== ESRP1 (Epithelial splicing regulatory protein 1) in Homo sapiens [Q6NXG1] ==

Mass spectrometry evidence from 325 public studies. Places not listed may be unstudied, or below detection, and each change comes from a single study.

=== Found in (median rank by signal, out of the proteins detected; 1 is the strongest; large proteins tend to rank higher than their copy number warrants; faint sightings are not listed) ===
* NT2-D1 cells  no. 440 of 4800 (1 study)
* KYSE-270 cells  no. 660 of 8300 (1 study)
* SU.86.86 cells  no. 690 of 7900 (1 study)
* SCaBER cells  no. 630 of 5400 (1 study)
* NCI-H660 cells  no. 950 of 9500 (1 study)
* H441 cells  no. 940 of 7600 (3 studies, 650 to 1200)
* HPAC cells  no. 850 of 6100 (1 study)
* colon goblet cells  no. 910 of 6800 (1 study)
* placenta  no. 570 of 2500 (1 study)
* COR-L24 cells  no. 1100 of 8500 (1 study)
* urothelial cells (Homo sapiens with BK polyomavirus)  no. 1100 of 7500 (1 study)
* EGI-1 cells  no. 960 of 5800 (1 study)
* chorionic villi  no. 490 of 1500 (1 study)
* urothelial cells  no. 1100 of 7500 (1 study)
* GP2d cells  no. 1000 of 6200 (1 study)
* blastocyst  no. 1000 of 5800 (1 study)
* transplanted colon organoids  no. 940 of 4700 (1 study)
* embryonic stem cells  no. 1200 of 7100 (6 studies, 1100 to 5000)
* OE19 cells  no. 790 of 3200 (1 study)
* prostate cancer organoids  no. 1200 of 7100 (1 study)
* bile duct  no. 1000 of 4600 (1 study)
* SW1463 cells  no. 1400 of 8600 (1 study)
* induced pluripotent stem cells  no. 1300 of 7200 (19 studies, middle half 1000 to 1800)
* induced hepatocytes  no. 1200 of 5900 (1 study)
* SCC13 cells  no. 1100 of 4400 (1 study)
* iPSC-derived cardiomyocyte differentiation culture  no. 1100 of 4400 (1 study)
* rectal cancer  no. 1000 of 4000 (1 study)
* 2-cell embryo  no. 1300 of 6100 (1 study)
* NCI-H292 cells  no. 1300 of 6000 (1 study)
* patient-derived tumoroids  no. 1400 of 6600 (1 study)
* germinal vesicle oocytes  no. 1300 of 6000 (1 study)
* iPS cells  no. 1100 of 3800 (4 studies, 830 to 4700)
* TT cells  no. 1600 of 8100 (1 study)
* mammary xenograft tumor (Homo sapiens with Mus musculus)  no. 1600 of 8100 (1 study)
* trophectoderm-like cells  no. 1700 of 8600 (1 study)
* intestinal epithelial cell monolayers  no. 1400 of 5500 (1 study)
* HaCaT cells (Homo sapiens with Human alphaherpesvirus 1)  no. 1400 of 5800 (1 study)
* HCT116 cells  no. 1400 of 5700 (28 studies, middle half 1200 to 1800)
* Panc 10.05 cells  no. 1400 of 5500 (1 study)
* colon organoids  no. 1400 of 5400 (2 studies, 920 to 1900)
* NIH:OVCAR-3 cells  no. 1400 of 4900 (1 study)
* MKL-1 cells (Homo sapiens with Merkel cell polyomavirus)  no. 1200 of 3900 (1 study)
* MCF7 and T47D cells  no. 1700 of 7400 (1 study)
* H292 cells  no. 800 of 1700 (1 study)
* LS1034 cells  no. 1700 of 7900 (1 study)
* A431 cells  no. 1500 of 6200 (4 studies, 1400 to 1900)
* GAMG cells  no. 1600 of 6600 (1 study)
* prostate cancer cells  no. 1800 of 8400 (2 studies, 1300 to 2400)
* endometrium  no. 1200 of 4000 (1 study)
* HaCaT cells  no. 1200 of 3900 (5 studies, 940 to 4300)
* naive pluripotent stem cells  no. 1300 of 4300 (1 study)
* Calu-3 cells (Homo sapiens with Severe acute respiratory syndrome coronavirus 2)  no. 1700 of 7400 (4 studies, 1500 to 2400)
* intestine  no. 1000 of 2600 (1 study)
* mammary epithelial and breast cancer cell lines  no. 1300 of 4300 (1 study)
* MDA-MB-468 cells  no. 1500 of 5600 (5 studies, 1200 to 2400)
* low-grade serous ovarian cancer cells  no. 1200 of 3400 (1 study)
* KM12 cells  no. 1500 of 5500 (2 studies, 1100 to 1900)
* esophagus  no. 1200 of 3400 (5 studies, 750 to 2400)
* H9 embryonic stem cells  no. 1400 of 4600 (1 study)
* esophageal epithelium  no. 1000 of 2500 (1 study)
* colon cancer cells  no. 1600 of 6100 (1 study)
* hESC-derived organoids  no. 1800 of 7200 (1 study)
* LS174T cells  no. 1600 of 6000 (1 study)
* gastric cancer cell lines  no. 1800 of 7500 (1 study)
* luminal progenitor cells  no. 1600 of 5800 (1 study)
* ovarian tumor  no. 1800 of 7300 (3 studies, 1500 to 2400)
* ovarian carcinoma  no. 1400 of 4400 (1 study)
* Merkel cell carcinoma xenograft tumor (Homo sapiens with Mus musculus)  no. 2200 of 11000 (1 study)
* breast tumor  no. 1400 of 4100 (7 studies, 650 to 2300)
* parietal cortex  no. 1300 of 3700 (1 study)
* low-grade serous ovarian carcinoma cell lines  no. 1600 of 5500 (1 study)
* occipital cortex  no. 1400 of 3800 (1 study)
* KM12SM cells  no. 1800 of 6700 (1 study)
* WaGa cells (Homo sapiens with Merkel cell polyomavirus)  no. 1400 of 4200 (1 study)
* RT-112 cells  no. 1100 of 2600 (2 studies, 690 to 1600)
* KM12C cells  no. 1900 of 6800 (1 study)
* trophoblast stem cells  no. 1600 of 5200 (2 studies, 1400 to 1900)
* NUGC cells  no. 1100 of 2200 (1 study)
* PC-3 cells  no. 1600 of 5200 (3 studies, 1500 to 4700)
* HCC1937 cells  no. 1500 of 4100 (1 study)
* PeTa cells  no. 1400 of 3700 (1 study)
* breast  no. 1800 of 5900 (1 study)
* skin organoid epidermis  no. 1900 of 7100 (1 study)
* MCF-7 cells  no. 1600 of 4600 (29 studies, middle half 1400 to 1900)
* enteroids  no. 1800 of 6300 (1 study)
* Calu-3 cells  no. 2000 of 7400 (2 studies, 1600 to 2400)
* BT-474 cells  no. 1800 of 5800 (4 studies, 1000 to 4200)
* N/TERT keratinocytes  no. 1600 of 4700 (1 study)
* oral squamous cell carcinoma  no. 1600 of 4600 (1 study)
* HT-29 cells  no. 2100 of 7500 (5 studies, 1200 to 4500)
* bronchial epithelial cells  no. 1800 of 5500 (1 study)
* bronchial epithelial cells (Homo sapiens with Severe acute respiratory syndrome-related coronavirus)  no. 1800 of 5400 (1 study)
* N/TERT-1 keratinocytes  no. 2000 of 6900 (1 study)
* skin tumor  no. 2000 of 6500 (1 study)
* adrenal gland  no. 1500 of 3600 (1 study)
* stem cell-derived cerebral organoids  no. 1800 of 5600 (1 study)
* pancreatic islets  no. 1900 of 5800 (2 studies, 1800 to 2000)
* 2102Ep cells  no. 1400 of 3200 (1 study)
* colon mucosa  no. 1500 of 3700 (4 studies, 980 to 2300)
* pluripotent stem cells  no. 1900 of 5600 (1 study)
* MKN cells  no. 1200 of 2200 (1 study)
* bronchial epithelial cells (Homo sapiens with Severe acute respiratory syndrome coronavirus 2)  no. 1800 of 5400 (1 study)
* testis  no. 1100 of 2000 (1 study)
* OE33 cells  no. 1700 of 4600 (2 studies, 1500 to 2000)
* BT-20 cells  no. 2000 of 6000 (2 studies, 1700 to 2300)
* 22Rv1 cells  no. 2000 of 6000 (5 studies, 1100 to 2500)
* MCF7-TR cells  no. 1400 of 3100 (1 study)
* lung  no. 1800 of 4700 (3 studies, 1200 to 4200)
* Caco-2 cells  no. 2000 of 5800 (2 studies, 1700 to 2200)
* Capan-2 cells  no. 1600 of 3700 (2 studies, 1500 to 1700)
* epidermis of skin equivalent  no. 1600 of 3700 (1 study)
* BxPC-3 cells  no. 1500 of 3400 (2 studies)
* SW620 cells  no. 2100 of 6500 (5 studies, 1300 to 2700)
* 1411H cells  no. 1200 of 2100 (1 study)
* OVCAR-3 cells  no. 2200 of 7300 (3 studies, 1200 to 4700)
* SW480 cells  no. 2200 of 7400 (6 studies, 1500 to 3900)
* PEO1 cells  no. 2100 of 6300 (1 study)
* HPAF-II cells  no. 1800 of 4900 (1 study)
* MCF10A cells  no. 2200 of 7300 (4 studies, 1300 to 4100)
* temporal lobe  no. 1600 of 3800 (1 study)
* epidermis  no. 1300 of 2400 (2 studies, 1100 to 1600)
* skin  no. 1600 of 3600 (6 studies, 750 to 2600)
* PNT1A cells  no. 1900 of 5300 (1 study)
* keratinocytes  no. 1700 of 4100 (6 studies, 1200 to 2400)
* VM-Cub-1 cells  no. 1300 of 2400 (1 study)
* RMG-1 cells  no. 1400 of 2500 (1 study)
* colorectal cancer organoids  no. 2200 of 6300 (2 studies, 2100 to 2200)
* A431/CCKBR cells  no. 1600 of 3500 (1 study)
* HBEC3-KT cells  no. 1900 of 4600 (1 study)
* T47D cells  no. 1800 of 4300 (8 studies, middle half 1500 to 2200)
* pancreatic tumor epithelium  no. 1600 of 3200 (1 study)
* appendix  no. 1300 of 2000 (1 study)
* EBC-1 cells  no. 2000 of 5000 (2 studies, 1700 to 2300)
* urinary bladder  no. 1600 of 3100 (2 studies, 810 to 2400)
* tumor  no. 2300 of 6200 (1 study)
* CaOV3 cells  no. 2100 of 5000 (1 study)
* sputum  no. 1300 of 1800 (1 study)
* lung tumor  no. 2200 of 5700 (4 studies, 2000 to 3000)
* pancreatic duct-like organoids  no. 2100 of 5200 (2 studies, 1500 to 2800)
* ovary  no. 1400 of 2300 (1 study)
* colorectal adenoma  no. 2200 of 5200 (2 studies, 2100 to 2300)
* head and neck squamous cell carcinoma tumor  no. 3000 of 9200 (1 study)
* ChiPS4 cells  no. 1900 of 3900 (1 study)
* exocrine pancreas  no. 2400 of 5800 (2 studies, 1500 to 3300)
* colorectal tumor  no. 2300 of 5100 (4 studies, 1300 to 3300)
* stratum corneum  no. 1900 of 3500 (1 study)
* jejunal enteroids  no. 2700 of 6700 (1 study)
* HSC-6 cells  no. 1900 of 3200 (1 study)
* HGEK-16 gingival keratinocytes (Homo sapiens with Aggregatibacter actinomycetemcomitans)  no. 1900 of 3300 (1 study)
* honeycomb cyst airway  no. 2000 of 3500 (1 study)
* JSQ-3 cells  no. 1900 of 3300 (1 study)
* SCC61 cells  no. 2000 of 3300 (1 study)
* VCaP cells  no. 2900 of 7100 (1 study)
* medulla oblongata  no. 1900 of 2900 (1 study)
* intestinal organoid monolayers (Homo sapiens with microbial community)  no. 2800 of 6300 (1 study)
* Hep3B2.1-7 cells  no. 2800 of 6600 (1 study)
* pancreas  no. 2800 of 6200 (3 studies, 1600 to 2800)
* HGEK-16 gingival keratinocytes  no. 2000 of 3100 (1 study)
* HGEK-16 gingival keratinocytes (Homo sapiens with Aggregatibacter aphrophilus)  no. 2100 of 3300 (1 study)
* LNCaP cells  no. 2900 of 6400 (4 studies, 840 to 3100)
* melanoma  no. 3100 of 7300 (1 study)
* hepatic progenitor cells  no. 2100 of 3400 (1 study)
* exocrine pancreas parenchyma  no. 2800 of 5900 (1 study)
* colon  no. 2400 of 4400 (5 studies, 1300 to 2800)
* HCT-15 cells  no. 2900 of 5900 (2 studies, 2400 to 3300)
* MDA-MB-415 cells  no. 2400 of 4000 (1 study)
* KM12L4a cells  no. 2800 of 5600 (1 study)
* NCI-H1568 cells  no. 3200 of 7200 (1 study)
* HGEK-16 gingival keratinocytes (Homo sapiens with Aggregatibacter aphrophilus with Aggregatibacter actinomycetemcomitans)  no. 2200 of 3300 (1 study)
* pancreatic tumor  no. 3500 of 8200 (2 studies, 3300 to 3600)
* AGS cells  no. 2800 of 5300 (3 studies, 1900 to 3700)
* pancreatic neuroendocrine neoplasm  no. 3200 of 7000 (1 study)
* Caco-2 cells (Homo sapiens with Severe acute respiratory syndrome coronavirus 2)  no. 2800 of 5200 (3 studies, 1700 to 3300)
* foreskin fibroblasts  no. 3700 of 9000 (1 study)
* RERF-LC-KJ cells  no. 2200 of 3300 (1 study)
* SW1990 cells  no. 3300 of 7000 (1 study)
* Ishikawa cells  no. 2900 of 5400 (2 studies, 2500 to 3300)
* cancer cell lines  no. 3400 of 6600 (1 study)
* liver metastasis  no. 3500 of 7000 (1 study)
* iPSC-derived cardiomyocytes  no. 3900 of 8600 (2 studies, 2700 to 5100)
* MIA PaCa-2 cells  no. 4000 of 8600 (1 study)
* jejunal enterocytes  no. 3400 of 6200 (1 study)
* BeWo b30 cells  no. 2800 of 4000 (1 study)
* limbal epithelial stem cells  no. 2800 of 4100 (1 study)
* cardiac organoids  no. 3600 of 6600 (1 study)
* OKF6/TERT1 cells  no. 2800 of 4100 (1 study)
* cerebral organoids  no. 3300 of 5400 (1 study)
* placenta barrier model  no. 3800 of 7000 (1 study)
* choroid plexus organoids  no. 3600 of 6300 (1 study)
* jejunal mucosa  no. 3800 of 6400 (1 study)
* renal proximal tubular epithelial cells  no. 4100 of 7500 (1 study)
* embryoid bodies  no. 4000 of 7200 (1 study)
* U2OS cells  no. 4400 of 8200 (2 studies, 1900 to 6800)
* cultured cancer cells  no. 4400 of 8300 (1 study)
* MFM223 and MDA-MB-231 cells  no. 4000 of 6900 (1 study)
* renal proximal tubular epithelial cells (Homo sapiens with BK polyomavirus)  no. 4300 of 7500 (1 study)
* 1321N1 cells  no. 5200 of 11000 (1 study)
* OECM-1 cells  no. 4200 of 6700 (1 study)
* sperm  no. 4400 of 6800 (2 studies, 3000 to 5800)
* LNCaP AI cells  no. 4400 of 6700 (1 study)
* HEK293 cells  no. 5200 of 8700 (2 studies, 3600 to 6700)
* LS180 cells  no. 6100 of 11000 (1 study)
* lentoid bodies  no. 5600 of 8700 (1 study)
* SNU-C5 cells  no. 5500 of 8000 (1 study)
* SNU-C5 cells (Homo sapiens with Escherichia coli)  no. 5900 of 9100 (1 study)
* DLD-1 cells  no. 6000 of 9300 (2 studies, 5800 to 6300)

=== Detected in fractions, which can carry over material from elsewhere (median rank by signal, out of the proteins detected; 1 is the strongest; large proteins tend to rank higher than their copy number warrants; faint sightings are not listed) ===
* NCI-H358 tumoroids, extracellular matrix extract  no. 410 of 2500 (1 study)
* HCT116 cells, nucleus  no. 740 of 3700 (2 studies, 710 to 780)
* NCI-H358 cells in decellularized lung scaffold, extracellular matrix extract (Homo sapiens with Rattus norvegicus)  no. 820 of 3000 (1 study)

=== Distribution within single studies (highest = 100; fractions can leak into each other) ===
* prostate cancer cell lines 100, stomach cancer cell lines 87, upper aerodigestive tract cancer cell lines 82, esophagus cancer cell lines 75, down to pleura cancer cell lines 9
* HCC1954 cells 100, HCC1937 cells 84, HCC1187 cells 78, HCC70 cells 76, down to BT-549 cells 31
* HCC1419 cells 100, T47D cells 57, HCC38 cells 53, HCC1143 cells 50, down to CAL-51 cells 21
* induced pluripotent stem cells 100, embryoid bodies 18, foreskin fibroblasts 8
* induced pluripotent stem cells 100, HT-29 cells 86, RKO cells 7
* embryonic stem cells 100, embryoid bodies 41, foreskin fibroblasts 29
* embryonic stem cells 100, embryoid bodies 77, foreskin fibroblasts 30
* SU.86.86 cells 100, KYSE-270 cells 93, COR-L24 cells 51, TT cells 33
* 2102Ep cells 100, embryonic stem cells 46
* induced pluripotent stem cells 100
* CAL-33 cells 100, SK-N-AS cells 22, HEK293T cells 7, Jurkat cells 6
* HCT116 cells 100, HEK293T cells 3, RPE1 cells 2, U2OS cells 1
* A431 cells 100, MCF7 cells 89
* HPAC cells 100, Panc 10.05 cells 56, SW1990 cells 13, MIA PaCa-2 cells 1, down to PANC-1 cells 1
* NCI-H1437 cells culture medium 100, NCI-H1975 cells culture medium 68
* NIH:OVCAR-3 cells 100, CaOV3 cells 61

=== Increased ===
* RS-35d (20 µM, 24 h) vs DMSO vehicle [human BxPC-3 pancreatic ductal adenocarcinoma cells]: 1.9-fold (n=3)
* invasive carcinoma vs FOXJ1-negative epithelium [laser-microdissected epithelial cells from human fallopian tube lesions and high-grade serous carcinoma]: 1.6-fold (n=6)
* BRG1 knockout after 8 months vs early time point [human HCT116 colorectal cancer cells]: 1.9-fold (n=2)
* HNF4A DNA-binding domain deletion vs wild type, at day 16 [immature hepatocytes (day 16 of differentiation) derived from human embryonic stem cells]: 1.6-fold (n=4)
* iPSC 201B7 vs parental dermal fibroblasts [human induced pluripotent stem cells 201B7 vs human dermal fibroblasts HDF1388 in culture]: quantified only in iPSC (n=3)
* hepatocellular carcinoma vs intrahepatic cholangiocarcinoma on normal liver [fresh-frozen tumour tissue from patients with liver or bile duct cancers]: 3.8-fold (n=6)
* compound T (48 h) vs DMSO [human LNCaP cells]: 1.8-fold (n=3)
* squamous cell carcinoma vs adenocarcinoma [primary non-small cell lung tumours from patients]: 2.2-fold (n=24)
* STARD7 shRNA knockdown vs control shRNA [human MCF7 breast cancer cells]: 1.6-fold (n=3)
* long-term zinc treatment vs untreated [human PC-3 prostate cancer cells]: 2.3-fold (n=3)

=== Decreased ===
* inflamed Crohn's disease vs non-IBD control [colon mucosa from surgical resections of humans]: 1.9-fold (n=8)
* cortical organoids (IDMA medium) vs undifferentiated iPSCs [10-week cortical organoids differentiated from human induced pluripotent stem cells vs human induced pluripotent stem cells (UCLiOO017-A-1 line)]: quantified only in iPSC (n=3)
* covalent PIN1 inhibitor CL41 vs DMSO [cultured human cells]: 1.7-fold (n=2)
* covalent PIN1 inhibitor CL71 vs DMSO [cultured human cells]: 1.6-fold (n=2)
* menadione vs untreated [human DU145 prostate cancer cells]: 2.6-fold (n=4)
* embryoid bodies vs iPSCs [embryoid bodies differentiated from human hi12 iPSCs vs human hi12 induced pluripotent stem cells]: 5.5-fold (n=3)
* embryoid body differentiation vs undifferentiated stem cells [embryoid bodies differentiated from human H9 embryonic stem cells vs human H9 embryonic stem cells]: 2.5-fold (n=3)
* embryoid body differentiation vs undifferentiated stem cells [embryoid bodies differentiated from human HS980 embryonic stem cells vs human HS980 embryonic stem cells]: 1.3-fold (n=3)
* active eosinophilic esophagitis vs controls without active disease [esophageal biopsies from people]: 1.8-fold (n=15)
* gefitinib-resistant HCC827/GR vs parental HCC827 [human HCC827 lung adenocarcinoma cells]: 13-fold (n=3)
* induced hepatocytes vs iPSCs, both control [induced hepatocytes differentiated from human iPSCs in culture vs human induced pluripotent stem cells]: 2.2-fold (n=5)
* Ngn2-induced neurons (18 days) vs hiPSCs [human hiPSC-derived Ngn2-induced neurons vs human hiPSCs]: 27-fold (n=2)
* differentiation time point 10 vs time point 1 [human iPSC-derived NGN2-induced glutamatergic neurons]: 3.4-fold (n=2)
* day 1 vs day 0 of neuronal differentiation [H9 human embryonic stem cells differentiating into induced neurons by NGN2 induction]: 2-fold (n=2)
* day 2 vs day 0 of neuronal differentiation [H9 human embryonic stem cells differentiating into induced neurons by NGN2 induction]: 6.9-fold (n=2)
* day 4 vs day 0 of neuronal differentiation [H9 human embryonic stem cells differentiating into induced neurons by NGN2 induction]: 17-fold (n=2)
* day 6 vs day 0 of neuronal differentiation [H9 human embryonic stem cells differentiating into induced neurons by NGN2 induction]: 22-fold (n=2); this study has 3 more such comparisons
* day 40 neurons vs undifferentiated iPSCs [human iPSC-derived NGN2-induced glial-free excitatory neurons (igNeurons) differentiated from iPSCs]: quantified only in iPSC day 0 (n=3)
* day 7 of neuronal induction vs undifferentiated iPSCs [human iPSC-derived cells carrying doxycycline-inducible NGN2, cultured feeder-free]: quantified only in iPSC (n=3)
* day 14 of neuronal induction vs undifferentiated iPSCs [human iPSC-derived cells carrying doxycycline-inducible NGN2, cultured feeder-free]: quantified only in iPSC (n=3)
* day 60 vs day 5 of maturation, wild type [human iPSC-derived cardiomyocytes]: 8.2-fold (n=3)
* day 60 vs day 5 of maturation, cTnC D65A mutant [human iPSC-derived cardiomyocytes]: 4.5-fold (n=3)
* day 3 of neuronal differentiation vs undifferentiated iPSCs [human KOLF2.1J iPSCs differentiated into neurons in culture]: 22-fold (n=5)
* day 7 of neuronal differentiation vs undifferentiated iPSCs [human KOLF2.1J iPSCs differentiated into neurons in culture]: 19-fold (n=5)
* day 10 of neuronal differentiation vs undifferentiated iPSCs [human KOLF2.1J iPSCs differentiated into neurons in culture]: 27-fold (n=5)
* day 14 of neuronal differentiation vs undifferentiated iPSCs [human KOLF2.1J iPSCs differentiated into neurons in culture]: 42-fold (n=5); this study has 2 more such comparisons
* day 1 vs day 0 of doxycycline-induced NGN3 differentiation [human NGN3-inducible iPSC-derived neurons (NGN3m line) differentiated in culture]: 1.8-fold (n=3)
* day 3 vs day 0 of doxycycline-induced NGN3 differentiation [human NGN3-inducible iPSC-derived neurons (NGN3m line) differentiated in culture]: quantified only in Day 0 (n=3)
* day 5 vs day 0 of doxycycline-induced NGN3 differentiation [human NGN3-inducible iPSC-derived neurons (NGN3m line) differentiated in culture]: quantified only in Day 0 (n=3)
* day 13 of differentiation vs day 0 iPSCs [human Ff-I01 iPSCs differentiated into hepatocyte-like cells in 2D culture]: 1.3-fold (n=3)
* day 21 of differentiation vs day 0 iPSCs [human Ff-I01 iPSCs differentiated into hepatocyte-like cells in 2D culture]: 1.8-fold (n=3)
* LNCaP prostate cancer cells vs benign RWPE-1 cells, both in MEM [human LNCaP prostate cancer cells vs human RWPE-1 benign prostate epithelial cells]: 1.7-fold (n=3)
* co-culture with neural progenitor cells vs spheroids alone [human MCF-7 breast cancer cells FACS-sorted from 3D spheroids]: 1.4-fold (n=4)
* day 21 neural stem cells vs day 0 iPSCs [3D neural stem cell spheroids derived from human SBAD2 iPSCs by neural induction vs human SBAD2 induced pluripotent stem cells]: quantified only in hiPSC D0 (n=5)
* wheldone (1 µM, 24 h) vs DMSO [human OVCAR3 ovarian cancer cells]: 1.7-fold (n=3)
* PC3 prostate cancer cells vs benign RWPE-1 cells, both in MEM [human PC3 prostate cancer cells vs human RWPE-1 benign prostate epithelial cells]: 4.5-fold (n=3)
* 1 day vs 0 min of differentiation [human pluripotent stem cells differentiating into cerebral organoids]: 1.4-fold (n=4)
* 4 days vs 0 min of differentiation [human pluripotent stem cells differentiating into cerebral organoids]: 2.2-fold (n=4)
* 8 days vs 0 min of differentiation [human pluripotent stem cells differentiating into cerebral organoids]: 2.1-fold (n=4)
* TA shRNA knockdown vs no knockdown, both with doxycycline for 9 days [human WaGa Merkel cell carcinoma cells]: 2.2-fold (n=3)

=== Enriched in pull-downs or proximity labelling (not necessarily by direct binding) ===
* FLAG-MAPK1 pull-down vs empty vector pull-down [anti-FLAG pull-downs from human HCT116 colon cancer cells]: 2.2-fold (n=6)
* RBM42-APEX2 pull-down vs parental control without APEX2, untreated [streptavidin pull-downs of biotinylated nuclear proteins from human HCT116 cells]: 3.2-fold (n=3)
* ERα pull-down vs IgG, both dTRIM24-treated [RIME pull-downs from human MCF-7 cells]: 2.7-fold (n=4)
* anti-ER pull-down vs rabbit IgG, both DMSO-treated [RIME pull-downs from human MCF7 cells]: 3.7-fold (n=4)
* anti-ER pull-down vs rabbit IgG, both Nutlin-treated [RIME pull-downs from human MCF7 cells]: 2.8-fold (n=4)
* MFN2 pull-down vs IgG control pull-down, in wild-type cells [anti-MFN2 immunoprecipitations from human MShef11 embryonic stem cells vs anti-IgG control immunoprecipitations from human MShef11 embryonic stem cells]: 2.7-fold (n=3)
* anti-BOLL pull-down vs IgG control pull-down [immunoprecipitates from oocyte-like cells differentiated from human H9 embryonic stem cells with BMP4 and BOLL overexpression]: 11-fold (n=2)

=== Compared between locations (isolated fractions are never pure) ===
* embryonal carcinoma cells vs foreskin fibroblasts [Homo sapiens]: quantified only in EC cells (n=3)
* immune-enriched vs tumor-enriched cellular neighborhood [archival FFPE triple-negative breast cancer tissue, laser-microdissected cellular neighborhoods]: 1.6-fold lower (n=4)
* cultured fibroblasts vs cultured keratinocytes [Homo sapiens]: quantified only in keratinocytes (n=5)
* embryonic stem cells vs foreskin fibroblasts [Homo sapiens]: quantified only in hESCs (n=3)
* fibroblasts vs iPSCs [Homo sapiens]: 13-fold lower (n=3)
* foreskin fibroblasts vs H9 embryonic stem cells [Homo sapiens]: 3.4-fold lower (n=3)
* foreskin fibroblasts vs HS980 embryonic stem cells [Homo sapiens]: 3.3-fold lower (n=3)
* HCT116 vs HCT15 cells, both with BSA vehicle [Homo sapiens]: 2.5-fold higher (n=6)
* HUVECs vs iPSCs [Homo sapiens]: quantified only in iPSC (n=3)
* hiPS cells vs HEK293 cells, both carrying inducible KRAB-dCas9 [Homo sapiens]: 54-fold higher (n=3)
* KURAMOCHI vs NIHOVCAR3 cells [Homo sapiens]: quantified only in NIHOVCAR3 (n=6)
* KURAMOCHI vs CAOV3 cells [Homo sapiens]: quantified only in CAOV3 (n=6)
* MCF-7 vs HEK293 cells [Homo sapiens]: 21-fold higher (n=3)
* RKO cells vs iPSCs [Homo sapiens]: 13-fold lower (n=3)